== dynlrb1 (Dynein light chain roadblock), Danio rerio ==

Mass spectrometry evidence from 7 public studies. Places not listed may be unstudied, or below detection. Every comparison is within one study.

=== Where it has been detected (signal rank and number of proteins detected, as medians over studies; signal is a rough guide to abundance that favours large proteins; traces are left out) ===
  endothelial cells; no. 300 of 2000 (1 study)
  sperm; no. 700 of 4700 (1 study)
  PAC2 cells; no. 1600 of 6400 (1 study)
  ventricle; no. 2000 of 5000 (1 study)
  atrium; no. 2100 of 5300 (1 study)
  liver; no. 2100 of 5200 (1 study)
  eye; no. 1700 of 2700 (1 study)
  larval trunk; no. 2800 of 5700 (1 study)

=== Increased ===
  whole eyes of adult zebrafish; bbs1 knockout vs wild type: 2.3× (n=4)